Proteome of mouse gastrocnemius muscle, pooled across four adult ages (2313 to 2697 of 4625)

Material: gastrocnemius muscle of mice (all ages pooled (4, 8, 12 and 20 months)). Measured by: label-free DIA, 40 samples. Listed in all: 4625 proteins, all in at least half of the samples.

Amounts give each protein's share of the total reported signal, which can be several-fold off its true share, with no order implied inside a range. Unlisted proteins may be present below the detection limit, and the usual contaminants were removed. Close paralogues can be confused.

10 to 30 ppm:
Abhd5; Ahcyl1; Ak4; Arid5a; Atp5if1; Bax; Cacybp; Ces2e; Copb1; Copg1; Cpn2; Cygb; Cyth1; Dbnl; Dpp4; Eef1akmt1; Ehhadh; Ei24; Fam114a2; Fscn1; Gbp7; Gcat; H2ax; Hras; Ifitm3; Igkv17-121; Itga1; Itih1; Luc7l2; Map1s.
Mrpl47; Mrps24; Mrps27; Myoc; Ngly1; Nxn; Osbpl9; Poglut1; Ppp1r2; Prkag3; Prrc1; Rap1b; Rer1; Sec61a2; Srp14; Tbc1d1; Tm9sf3; Tnpo2; Ubxn6; Vcan; Vps26b; Xirp1; Ykt6.

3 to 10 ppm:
2310002L09Rik; 2310061I04Rik; A1bg; Abcf1; Abhd12; Ablim2; Acad11; Acot7; Actr10; Add1; Add3; Afdn; Afg1l; Agk; Ak5; Akt2; Alcam; Amy2a5; Ano6; Arfgap1; Arg2; Arih2; Armc6; Arpp19.
Arrb1; Asb13; Atp6v0a1; Atp8a1; Atpaf2; Aup1; Babam1; Bckdk; Bloc1s2; Bnip1; C2cd2; C4b; Camk1; Capza1; Cbfb; Cbx5; Ccdc150; Ccs; Cd300lg; Cd47; Cdk5rap2; Cdk5rap3; Cds2; Cebpzos.
Celf2; Cers1; Cfi; Chd4; Chmp5; Ckap4; Clta; Cmas; Cnn3; Cnp; Col18a1; Col6a6; Coro1a; Cpne3; Crbn; Cstb; Ctnna1; Ctnnd1; Ctsa; Ctsl; Cyfip1; Dcaf8; Dchs2; Dcps.
Dctn4; Dhrs7; Dhx15; Dkc1; Dnajb11; Dpp7; Dpp9; Duox2; Dusp13a; Dusp28; Dym; E0CYV9 (Uncharacterized protein C4orf54 homolog); Eef1e1; Efl1; Eif1ax; Eif2b5; Eif4a3; Emc10; Enpep; Entpd1; Epm2aip1; Erh; Fah; Fam136a.
Fam234a; Fam241b; Flot1; Flot2; Fmo2; Fmo5; Fntb; Fxr2; Fyco1; G3bp2; Galm; Gatd1; Gcc2; Gclm; Get4; Gfus; Gga1; Glg1; Gnaq; Gpaa1; Grn; Grwd1; Gstt2; Gtpbp1.
H1-1; Hddc2; Hectd1; Hexa; Hgs; Hif1an; Hk1; Hlcs; Hmgb2; Hnrnpul1; Hpd; Hspa4l; Hypk; Ighv1-76; Igkv3-2; Ilf2; Ilf3; Ilvbl; Inhca; Itgb1bp2; Itgb4; Itih4; Itih5; Kcna4.
Kctd12; Kif1b; Kras; Larp1; Lasp1; Lbr; Lclat1; Ldhd; Leprot; Lgals4; Lnpep; Lrrc39; Lsm12; Lsm8; Lsmem1; Man2c1; Mapre2; Mcee; Mecp2; Mfap2; Mfge8; Mfn2; Mix23; Mmgt1.
Mob1b/Mob1a; Mrpl17; Mrpl19; Mrpl22; Mrpl28; Mrpl37; Mrpl38; Mrpl40; Mrpl49; Mrpl50; Mrps17; Mrps2; Mrps22; Mrps23; Mrps7; Mrps9; Mrrf; Mstn; Mtch1; Mtor; Mydgf; Myof; Naa15; Naa25.
Naga; Naprt; Ndufaf1; Ndufaf2; Ndufaf4; Nif3l1; Nop56; Nrbp1; Nsdhl; Nt5c; Nudt4; Nudt7; Nudt8; Nudt9; Odr4; Ostf1; Oxnad1; Pak2; Pakap; Pea15; Pecam1; Pef1; Pelo; Pex7.
Pggt1b; Phgdh; Phlda3; Pigk; Pigs; Pik3c2g; Pip4k2b; Pla2g7; Plbd2; Plcd1; Plgrkt; Plpp7; Pnpla2; Pnpt1; Pomgnt2; Pon1; Ppcs; Ppie; Ppih; Ppil1; Ppp2r2d; Ppp2r5e; Ppp6r3; Prkcd.
Prkdc; Ptms; Pxn; Qki; Rab3a; Rab5c; Rangap1; Rap2c; Rhob; Rhoc; Rhog; Rhot1; Rhot2; Robo2; Rpa3; Rpe; Rragd; Ruvbl1; S100a8; S100a9; S100b; Saraf; Sarnp; Sbds.
Scn1b; Sec11a; Sec24a; Sec24c; Serpina6; Serpinf1; Set; Sf1; Sfxn1; Sgpl1; Sh3kbp1; Slc12a2; Slc25a1; Slc27a4; Slc30a9; Slc35a4; Smarcc2; Smim12; Smim26; Snrnp200; Snrnp70; Snrpa; Snrpa1; Snx27.
Snx5; Sod3; Srp9; Srsf10; Ssrp1; Steap3; Stom; Sumf1; Sync; Syne1; Syne2; Syngr1; Tango2; Tbc1d8b; Tha1; Timm23; Tmem186; Tmx4; Tor1b; Tpm4; Tprkb; Trim25; Trim55; Tubal3.
Ubap2; Ube2h; Ube2v1; Ufsp2; Ugdh; Uqcc5; Urod; Usp13; Utrn; Vamp3; Vma21; Vps36; Vps37c; Vta1; Wbp2; Wls; Xirp2; Yif1b; Znf706; Zyx.